== Drosophila melanogaster GluProRS (Bifunctional glutamate/proline--tRNA ligase) ==

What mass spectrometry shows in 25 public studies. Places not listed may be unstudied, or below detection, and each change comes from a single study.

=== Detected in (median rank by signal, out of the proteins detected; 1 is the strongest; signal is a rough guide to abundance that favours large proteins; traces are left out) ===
• S2R+ cells | no. 41 of 4200 (1 study)
• preblastoderm embryo extract | no. 110 of 2500 (1 study)
• embryo | no. 180 of 1600 (1 study)
• prepupa | no. 490 of 6900 (1 study)
• flight muscle | no. 280 of 2200 (1 study)
• testis | no. 460 of 5700 (1 study)
• larva | no. 520 of 5100 (2 studies, 260 to 770)
• head | no. 490 of 4600 (4 studies, 150 to 780)
• whole body | no. 450 of 3100 (3 studies, 410 to 1200)
• S2 cells | no. 300 of 1400 (1 study)
• S2 cells (Drosophila melanogaster with Cricket paralysis virus) | no. 320 of 1400 (1 study)
• male accessory gland | no. 400 of 1500 (1 study)
• midgut | no. 420 of 1400 (3 studies, 400 to 500)
• trachea | no. 460 of 700 (1 study)
• female reproductive tract | no. 890 of 1700 (1 study)

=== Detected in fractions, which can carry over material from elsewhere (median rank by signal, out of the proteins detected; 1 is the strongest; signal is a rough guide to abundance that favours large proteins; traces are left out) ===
• S2 cells, lipid droplets | no. 69 of 4100 (1 study)
• ovarian somatic cells, chromatin | no. 110 of 690 (1 study)
• L2-4 cells, soluble nuclear extract | no. 270 of 3800 (1 study)
• L2-4 cells, cytoplasm | no. 460 of 3300 (1 study)
• L2-4 cells, chromatin | no. 480 of 3400 (1 study)
• Kc167 cells, nucleus | no. 610 of 3600 (1 study)
• L2-4 cells, membranes | no. 640 of 3900 (1 study)
• L2-4 cells, final pellet | no. 790 of 3300 (1 study)

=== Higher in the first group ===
• whole Drosophila melanogaster flies | germ-free vs conventionally reared | 7.5x (n=3)

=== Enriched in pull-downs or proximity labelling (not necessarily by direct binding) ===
• NeutrAvidin pull-downs of biotinylated proteins from fat body of Drosophila melanogaster larvae 0 h after wing imaginal disc ablation | cytosolic V5-TurboID vs lacZ without TurboID | 2.6x (n=3)
• nucleic acid affinity pull-downs from lysates of Drosophila melanogaster S2 cells | double-stranded ISD vs single-stranded ISD DNA | 6.3x (n=3)
• anti-HA pull-downs from wing imaginal discs of third-instar Drosophila melanogaster larvae | SmD3::HA pull-down vs no-tag control | 6.3x (n=4)